## Short- and medium-chain fatty acids in early-stage esophageal squamous cell carcinoma versus adjacent normal mucosa in humans

Tumour tissue from early-stage esophageal squamous cell carcinoma was compared with normal mucosa taken about 5 cm away during the same operation. A targeted GC-MS assay quantified eleven short- and medium-chain free fatty acids against internal standards. Many of these acids are produced by bacterial fermentation, and butyrate in particular is an energy source and histone deacetylase inhibitor for epithelial cells.

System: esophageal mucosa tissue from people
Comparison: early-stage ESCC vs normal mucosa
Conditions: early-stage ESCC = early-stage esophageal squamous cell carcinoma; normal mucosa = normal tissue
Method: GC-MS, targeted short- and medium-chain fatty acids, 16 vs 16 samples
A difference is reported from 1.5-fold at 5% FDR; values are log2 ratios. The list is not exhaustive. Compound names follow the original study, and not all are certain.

Of 11 compounds compared, 3 were higher and none lower in “early-stage ESCC” than in “normal mucosa”.

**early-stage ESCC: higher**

| metabolite | log2 ratio |
| --- | --- |
| Butyric acid | +1.1 |
| Hexanoic acid | +0.9 |
| Valeric acid | +0.8 |

Acids that rise in tumour include butyric, valeric and hexanoic acid, which are short- to medium-chain straight-chain acids. The size of the shift varies a good deal between tumours. Tumours may differ from adjacent mucosa in their microbial load, so these acids may come from bacteria as well as from tumour cells.